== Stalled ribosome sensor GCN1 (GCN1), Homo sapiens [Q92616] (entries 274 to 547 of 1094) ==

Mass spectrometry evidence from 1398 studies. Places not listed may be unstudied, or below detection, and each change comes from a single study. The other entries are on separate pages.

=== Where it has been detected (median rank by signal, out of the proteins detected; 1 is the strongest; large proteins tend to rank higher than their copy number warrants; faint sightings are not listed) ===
- hCMEC/D3 cells [rank 440 of 5500 (2 studies, 220 to 650)]
- CD4+CCR6+ T cells [rank 420 of 5000 (1 study)]
- HPAF-II cells [rank 310 of 2700 (3 studies, 300 to 390)]
- 2102Ep cells [rank 340 of 3200 (1 study)]
- RPMI-8226 cells [rank 420 of 4900 (3 studies, 140 to 960)]
- DAOY cells [rank 460 of 5900 (2 studies, 280 to 640)]
- induced pluripotent stem cells [rank 500 of 7000 (20 studies, middle half 280 to 850)]
- SQ20B cells [rank 340 of 3200 (1 study)]
- U-87 MG cells [rank 430 of 5200 (4 studies, 250 to 1000)]
- Huh1 cells [rank 470 of 5900 (2 studies, 39 to 890)]
- A375 cells [rank 460 of 5600 (16 studies, middle half 300 to 830)]
- QBI-293 cells [rank 510 of 7000 (1 study)]
- MelJuSo cells [rank 440 of 5000 (2 studies, 300 to 570)]
- naive T cells [rank 460 of 5400 (1 study)]
- SK-OV-3 cells [rank 410 of 4400 (4 studies, 130 to 1300)]
- peripheral blood mononuclear cells [rank 480 of 5900 (5 studies, 260 to 2500)]
- VCaP cells [rank 500 of 6300 (2 studies, 120 to 880)]
- BE(2)-C cells [rank 470 of 5400 (2 studies, 450 to 490)]
- T47D cells [rank 410 of 4300 (8 studies, middle half 130 to 730)]
- SW620 cells [rank 450 of 5000 (6 studies, 250 to 770)]
- melanoma [rank 550 of 7300 (3 studies, 92 to 1900)]
- BT-474 cells [rank 490 of 5800 (4 studies, 14 to 1000)]
- memory T cells [rank 480 of 5500 (1 study)]
- 22Rv1 cells [rank 460 of 5100 (9 studies, middle half 180 to 480)]
- MIA PaCa-2 cells [rank 460 of 5200 (12 studies, middle half 270 to 970)]
- NIH:OVCAR-3 cells [rank 460 of 4900 (1 study)]
- triple-negative breast cancer cells [rank 310 of 2300 (1 study)]
- MCF7 cells [rank 430 of 4400 (34 studies, middle half 180 to 800)]
- Flp-In T-REx 293 cells [rank 590 of 8300 (1 study)]
- DKFZ-BT66 cells [rank 500 of 5700 (1 study)]
- NB1 cells [rank 600 of 8300 (2 studies, 18 to 1200)]
- brain microvascular endothelial cells [rank 460 of 4900 (5 studies, 410 to 650)]
- pancreatic duct-like organoids [rank 430 of 4200 (1 study)]
- myospheres [rank 330 of 2500 (1 study)]
- KM12C cells [rank 550 of 6800 (1 study)]
- podocytes [rank 350 of 2700 (2 studies, 200 to 490)]
- C1R cells [rank 320 of 2200 (1 study)]
- foreskin fibroblasts [rank 370 of 3000 (3 studies, 83 to 1100)]
- MNT-1 cells [rank 520 of 5800 (2 studies, 340 to 700)]
- breast cell lines [rank 330 of 2300 (1 study)]
- iPSC-derived dopaminergic neurons [rank 640 of 8800 (1 study)]
- ERα-CALUX cells [rank 470 of 4700 (1 study)]
- skin tumor [rank 560 of 6500 (1 study)]
- HMy2.C1R cells [rank 610 of 7700 (1 study)]
- lymphoma cell lines [rank 670 of 9100 (1 study)]
- fibroblasts [rank 530 of 5700 (6 studies, 53 to 1400)]
- bone marrow plasma cells [rank 500 of 4900 (2 studies, 94 to 900)]
- mammary xenograft tumor (Homo sapiens with Mus musculus) [rank 640 of 8100 (1 study)]
- MCF7-TR cells [rank 250 of 1300 (1 study)]
- IGROV1 cells [rank 510 of 5200 (1 study)]
- H1299 cells [rank 610 of 7300 (3 studies, 460 to 870)]
- RPE1 cells [rank 410 of 3000 (5 studies, 68 to 560)]
- K562 cells [rank 570 of 5900 (24 studies, middle half 140 to 750)]
- cortical organoids [rank 520 of 4900 (4 studies, 100 to 920)]
- induced regulatory T cells [rank 440 of 3500 (1 study)]
- BT-20 cells [rank 580 of 6000 (2 studies, 170 to 1000)]
- OE33 cells [rank 510 of 4600 (2 studies, 270 to 740)]
- MSTO-211H spheroids [rank 140 of 360 (1 study)]
- Flp-In 293 cells [rank 660 of 7700 (1 study)]
- A2780 cells [rank 650 of 7300 (3 studies, 460 to 1200)]
- SK-MEL-2 cells [rank 620 of 6600 (1 study)]
- hESC-derived organoids [rank 650 of 7200 (1 study)]
- trophoblast stem cells [rank 550 of 5200 (2 studies, 68 to 1000)]
- KM12SM cells [rank 630 of 6700 (1 study)]
- THP-1 macrophages [rank 540 of 4800 (8 studies, middle half 290 to 770)]
- OPM-2 cells [rank 700 of 8100 (1 study)]
- Ishikawa cells [rank 570 of 5400 (2 studies, 83 to 1100)]
- MCF10A cells [rank 520 of 4500 (10 studies, middle half 330 to 1100)]
- HEK293 cells [rank 580 of 5400 (53 studies, middle half 250 to 840)]
- CHLA-266 cells [rank 410 of 2700 (1 study)]
- dental pulp stem cells [rank 520 of 4400 (1 study)]
- CaOV3 cells [rank 560 of 5000 (1 study)]
- THP-1 cells (Homo sapiens with Mycobacterium marinum) [rank 440 of 3100 (1 study)]
- OV81.2 cells [rank 670 of 7200 (1 study)]
- DKFZ-BT40 cells [rank 590 of 5600 (1 study)]
- Caki-2 cells [rank 450 of 3300 (1 study)]
- PEER cells [rank 460 of 3400 (1 study)]
- pancreatic cancer cells [rank 630 of 6300 (3 studies, 460 to 970)]
- cultured adipocytes [rank 620 of 6000 (1 study)]
- prostate tumor xenograft [rank 310 of 1500 (1 study)]
- imBMEP-A cells [rank 480 of 3500 (1 study)]
- H441 cells [rank 700 of 7600 (3 studies, 700 to 1800)]
- SW480 cells [rank 650 of 6500 (9 studies, middle half 370 to 1000)]
- lung microvascular endothelial cells [rank 550 of 4600 (1 study)]
- glioblastoma stem cells [rank 470 of 3400 (1 study)]
- RPTEC/TERT1 cells [rank 470 of 3300 (2 studies, 400 to 530)]
- myoblasts [rank 420 of 2700 (2 studies, 340 to 500)]
- VL-17A cells [rank 640 of 6100 (1 study)]
- ARPE-19 cells [rank 660 of 6600 (2 studies, 170 to 1100)]
- NCI-H1975 cells [rank 600 of 5500 (2 studies, 280 to 930)]
- SH-SY5Y cells [rank 690 of 7100 (16 studies, middle half 230 to 1000)]
- HK-2 cells (Homo sapiens with Severe acute respiratory syndrome coronavirus 2) [rank 540 of 4300 (1 study)]
- PC-3 and PC-3M cells [rank 420 of 2600 (1 study)]
- CFPAC-1 cells [rank 380 of 2200 (2 studies, 380 to 390)]
- H226 cells [rank 460 of 3100 (1 study)]
- MO3.13 cells [rank 370 of 2000 (3 studies, 350 to 450)]
- HEK293T cells [rank 590 of 5100 (48 studies, middle half 350 to 990)]
- astrocytes (Homo sapiens with Severe acute respiratory syndrome coronavirus 2) [rank 620 of 5600 (1 study)]
- SaOS-2 cells [rank 600 of 5400 (2 studies, 100 to 1100)]
- cholangiocytes [rank 710 of 7500 (1 study)]
- H1688 cells [rank 380 of 2200 (1 study)]
- medulloblastoma [rank 720 of 7700 (2 studies, 380 to 1100)]
- P12-ICHIKAWA cells [rank 480 of 3300 (1 study)]
- Huh7 cells [rank 700 of 7000 (12 studies, middle half 300 to 1300)]
- head and neck squamous cell carcinoma tumor [rank 800 of 9200 (1 study)]
- NCI-H23 cells [rank 610 of 5400 (2 studies, 580 to 640)]
- Calu-3 cells [rank 720 of 7400 (2 studies, 400 to 1000)]
- conventional CD4+ T cells [rank 460 of 3000 (1 study)]
- HT-29 cells [rank 710 of 7100 (6 studies, 83 to 1000)]
- HepG2 cells [rank 660 of 6000 (20 studies, middle half 320 to 1100)]
- myoblasts (Homo sapiens with Zika virus) [rank 490 of 3300 (1 study)]
- DU145 cells [rank 670 of 6200 (2 studies, 570 to 770)]
- NCI-H292 cells [rank 380 of 2000 (1 study)]
- cardiac fibroblasts [rank 420 of 2400 (1 study)]
- WPMY-1 cells [rank 480 of 3100 (1 study)]
- HEK293 Flp-In cells [rank 800 of 8400 (1 study)]
- SW48 cells [rank 500 of 3400 (1 study)]
- peripheral blood leukemia cells [rank 650 of 5600 (3 studies, 520 to 680)]
- HPAC cells [rank 430 of 2400 (3 studies, 110 to 490)]
- T-ALL cells [rank 610 of 4800 (2 studies, 360 to 850)]
- HCC38 cells [rank 270 of 960 (1 study)]
- HAP1 cells [rank 740 of 7000 (12 studies, middle half 100 to 940)]
- CHP-212 cells [rank 380 of 1900 (1 study)]
- patient-derived tumoroids [rank 720 of 6600 (1 study)]
- meningioma [rank 290 of 1100 (1 study)]
- CD3+ T cells [rank 500 of 3100 (1 study)]
- RD cells [rank 780 of 7700 (2 studies, 380 to 1200)]
- hematopoietic stem cells [rank 530 of 3500 (1 study)]
- HPDE cells [rank 460 of 2500 (1 study)]
- bronchial epithelial cells [rank 550 of 3700 (3 studies, 380 to 740)]
- skeletal muscle myotubes [rank 530 of 3400 (2 studies, 43 to 1000)]
- RT-112 cells [rank 460 of 2600 (2 studies, 32 to 890)]
- SK-MEL-147 cells [rank 820 of 8000 (1 study)]
- SUIT-2 cells [rank 440 of 2300 (2 studies, 410 to 470)]
- LN-229 cells [rank 410 of 2000 (2 studies, 390 to 420)]
- skin fibroblasts [rank 590 of 4100 (9 studies, middle half 420 to 720)]
- peripheral blood AML blasts [rank 690 of 5500 (1 study)]
- SK-N-BE(2) cells [rank 750 of 6600 (2 studies, 370 to 1100)]
- A431/CCKBR cells [rank 550 of 3500 (1 study)]
- AC16 cells (Homo sapiens with Severe acute respiratory syndrome coronavirus 2) [rank 620 of 4400 (1 study)]
- liver spheroids [rank 570 of 3700 (2 studies, 260 to 890)]
- BLM cells [rank 830 of 7700 (1 study)]
- colorectal cancer organoids [rank 640 of 4600 (4 studies, 55 to 770)]
- limbal epithelial stem cells [rank 610 of 4100 (1 study)]
- HCA2 fibroblasts [rank 420 of 2000 (1 study)]
- OVSAHO cells [rank 690 of 5000 (1 study)]
- HD-MB03 cells [rank 640 of 4300 (2 studies, 600 to 680)]
- AML blasts [rank 740 of 5800 (2 studies, 700 to 780)]
- regulatory T cells [rank 550 of 3100 (1 study)]
- MOLT-16 cells [rank 570 of 3400 (1 study)]
- RD cells (Homo sapiens with Enterovirus A71) [rank 510 of 2600 (1 study)]
- pluripotent stem cell-derived neurons [rank 630 of 4100 (1 study)]
- astrocytes (Homo sapiens with Human immunodeficiency virus 1 with Severe acute respiratory syndrome coronavirus 2) [rank 740 of 5600 (1 study)]
- trophectoderm-like cells [rank 930 of 8600 (1 study)]
- colorectal tumor [rank 640 of 4000 (5 studies, 410 to 1800)]
- stem cell-derived cardiomyocyte aggregates [rank 630 of 4000 (1 study)]
- HCC827 cells [rank 670 of 4500 (2 studies, 40 to 1300)]
- bone marrow reticulocytes [rank 420 of 1700 (1 study)]
- KARPAS-45 cells [rank 590 of 3400 (1 study)]
- bone marrow mesenchymal progenitor cells [rank 600 of 3500 (1 study)]
- iPSC-derived podocytes [rank 600 of 3400 (1 study)]
- lung adenocarcinoma cells [rank 870 of 7100 (2 studies, 350 to 1400)]
- pancreatic tumor epithelium [rank 580 of 3200 (1 study)]
- OVCAR-8 cells [rank 800 of 6000 (3 studies, 70 to 1100)]
- pancreas [rank 620 of 3600 (6 studies, 250 to 1200)]
- ALL-SIL cells [rank 600 of 3300 (1 study)]
- NCI-H1650 cells [rank 600 of 3300 (1 study)]
- SK-N-SH cells (Homo sapiens with Japanese encephalitis virus) [rank 590 of 3200 (1 study)]
- LX-2 cells [rank 890 of 7300 (2 studies, 760 to 1000)]
- CD34+ bone marrow cells [rank 670 of 4100 (1 study)]
- QH cells [rank 630 of 3500 (1 study)]
- exocrine pancreas [rank 800 of 5800 (2 studies, 740 to 870)]
- JHOC-5 cells [rank 870 of 6900 (2 studies, 570 to 1200)]
- colon mucosa [rank 650 of 3700 (4 studies, 440 to 800)]
- LP-1 cells [rank 960 of 8100 (1 study)]
- Caki-1 cells [rank 500 of 2200 (3 studies, 500 to 780)]
- neuroblastoma cells [rank 550 of 2700 (2 studies, 390 to 720)]
- SK-N-SH cells (Homo sapiens with West Nile virus) [rank 600 of 3200 (1 study)]
- ES-2 cells [rank 750 of 4800 (1 study)]
- NLF cells [rank 640 of 3600 (1 study)]
- pancreatic ductal adenocarcinoma cells [rank 410 of 1400 (1 study)]
- vertebra bone marrow [rank 800 of 5400 (1 study)]
- LOUCY cells [rank 660 of 3600 (1 study)]
- embryo [rank 380 of 1200 (1 study)]
- iPSC-derived neurons [rank 900 of 6800 (6 studies, 450 to 2100)]
- SK-N-SH cells [rank 630 of 3300 (1 study)]
- HPB-ALL cells [rank 630 of 3200 (1 study)]
- MUTZ-3 cells [rank 720 of 4200 (1 study)]
- peripheral blood leukocytes [rank 710 of 4100 (1 study)]
- MM.1S cells [rank 840 of 5600 (8 studies, middle half 350 to 1100)]
- A549-ACE2 cells (Homo sapiens with Severe acute respiratory syndrome-related coronavirus) [rank 850 of 5700 (1 study)]
- HT-1080 cells [rank 800 of 5000 (5 studies, 120 to 840)]
- blood outgrowth endothelial cells [rank 1000 of 8300 (1 study)]
- LUHMES cells [rank 780 of 4700 (2 studies, 560 to 1000)]
- glioblastoma cells [rank 840 of 5400 (4 studies, 42 to 1400)]
- NT2 cells [rank 890 of 6100 (2 studies, 740 to 1000)]
- THP-1 cells [rank 760 of 4400 (19 studies, middle half 480 to 930)]
- neural progenitor cells [rank 880 of 5700 (5 studies, 490 to 2500)]
- ECRF24 cells [rank 670 of 3300 (1 study)]
- H292 cells [rank 480 of 1700 (1 study)]
- dermal fibroblasts [rank 850 of 5300 (10 studies, middle half 660 to 1100)]
- NBL-S cells [rank 730 of 3900 (1 study)]
- HaCaT cells [rank 730 of 3900 (7 studies, 250 to 1200)]
- 786-O cells [rank 470 of 1600 (3 studies, 380 to 660)]
- keratinocytes [rank 750 of 4100 (6 studies, 120 to 1400)]
- aortic endothelial cells [rank 920 of 6100 (2 studies, 530 to 1300)]
- esophageal epithelium [rank 590 of 2500 (1 study)]
- adipocytes [rank 720 of 3700 (2 studies, 42 to 1400)]
- brain [rank 900 of 5700 (2 studies, 780 to 1000)]
- EGI-1 cells [rank 910 of 5800 (1 study)]
- aortic smooth muscle cells [rank 860 of 5300 (1 study)]
- Capan-2 cells [rank 590 of 2400 (3 studies, 440 to 610)]
- medulloblastoma tumor [rank 1100 of 8300 (1 study)]
- glioma stem cells [rank 1000 of 7000 (3 studies, 870 to 1200)]
- AMO-1 cells [rank 870 of 5300 (1 study)]
- bone marrow stromal cells [rank 640 of 2800 (2 studies, 620 to 660)]
- brown adipocytes [rank 670 of 3100 (1 study)]
- heart left ventricle [rank 900 of 5500 (3 studies, 580 to 940)]
- KCNR cells [rank 1100 of 8700 (1 study)]
- neural stem cell spheroids [rank 630 of 2600 (1 study)]
- AGS cells [rank 890 of 5300 (3 studies, 750 to 900)]
- SF188 cells [rank 650 of 2800 (1 study)]
- iPSC-derived endothelial cells [rank 1000 of 6700 (1 study)]
- SU-DIPGXIII cells [rank 630 of 2600 (1 study)]
- WI-38 cells [rank 620 of 2500 (1 study)]
- A375R cells [rank 940 of 5600 (1 study)]
- Mast97 cells [rank 1200 of 8700 (1 study)]
- umbilical vein endothelial cells [rank 800 of 4100 (6 studies, 440 to 1700)]
- SK-BR-3 cells [rank 930 of 5600 (3 studies, 33 to 2800)]
- colorectal adenoma [rank 900 of 5200 (2 studies, 640 to 1200)]
- pancreatic tumor [rank 900 of 5100 (4 studies, 360 to 1400)]
- T24 cells [rank 830 of 4400 (4 studies, 46 to 1600)]
- astrocytes [rank 790 of 4000 (3 studies, 580 to 920)]
- KGN cells [rank 800 of 4100 (3 studies, 300 to 1000)]
- CD8+ CAR-T cells [rank 1000 of 6400 (1 study)]
- kidney tubules [rank 890 of 5000 (1 study)]
- HSB-2 cells [rank 730 of 3300 (1 study)]
- HSMM-C3 cells [rank 820 of 4100 (1 study)]
- exocrine pancreas parenchyma [rank 630 of 2500 (1 study)]
- granulosa cells [rank 800 of 4000 (4 studies, 240 to 1200)]
- nasal epithelium ALI culture (Homo sapiens with Severe acute respiratory syndrome coronavirus 2) [rank 840 of 4300 (1 study)]
- prostate cancer organoids [rank 1100 of 7100 (1 study)]
- kidney cortex [rank 870 of 4600 (2 studies, 270 to 1500)]
- bone marrow mesenchymal stromal cells [rank 890 of 4800 (2 studies, 170 to 1600)]
- MDA-MB-415 cells [rank 820 of 4000 (1 study)]
- iPSC-derived cardiomyocyte differentiation culture [rank 850 of 4400 (1 study)]
- bone marrow-derived mesenchymal stromal cells [rank 330 of 650 (1 study)]
- SNU-387 cells [rank 1000 of 6300 (2 studies, 600 to 1500)]
- induced neurons [rank 1000 of 5900 (5 studies, 530 to 1500)]
- Hs 766T cells [rank 640 of 2400 (2 studies, 620 to 660)]
- colon organoids [rank 760 of 3300 (3 studies, 63 to 1300)]
- NCI-H2030 cells [rank 980 of 5600 (2 studies, 940 to 1000)]
- iPSC-derived astrocytes [rank 1100 of 6800 (4 studies, 810 to 2200)]
- RCC4 cells [rank 1000 of 6300 (1 study)]
- pancreatic islets [rank 900 of 4700 (3 studies, 250 to 1200)]
- MAST109 cells [rank 1200 of 8700 (1 study)]
- U251 cells [rank 980 of 5400 (3 studies, 330 to 980)]
- pluripotent stem cells [rank 1000 of 5600 (1 study)]
- MOLM-13 cells [rank 920 of 4800 (4 studies, 220 to 1400)]
- monocytes (Homo sapiens with Zika virus) [rank 710 of 2800 (1 study)]
- WM-266-4 cells [rank 660 of 2500 (1 study)]
- B-ALL cells [rank 570 of 1800 (1 study)]
- BT12 cells [rank 650 of 2400 (1 study)]
- C3A cells [rank 790 of 3400 (1 study)]
- SEM cells [rank 1200 of 8100 (1 study)]
- sperm [rank 860 of 4000 (7 studies, 67 to 2600)]
- OVCAR-3 cells [rank 1300 of 8700 (2 studies, 940 to 1600)]
- LS174T cells [rank 930 of 4700 (2 studies, 510 to 1300)]
- colon goblet cells [rank 1100 of 6800 (1 study)]
- Jurkat cells [rank 1100 of 6300 (16 studies, middle half 740 to 1600)]
- brain endothelial cells [rank 1300 of 8500 (1 study)]
- nasal epithelium ALI culture [rank 900 of 4300 (1 study)]
- CD4+ T cells [rank 990 of 5200 (4 studies, 700 to 1400)]
- honeycomb cyst airway [rank 820 of 3500 (1 study)]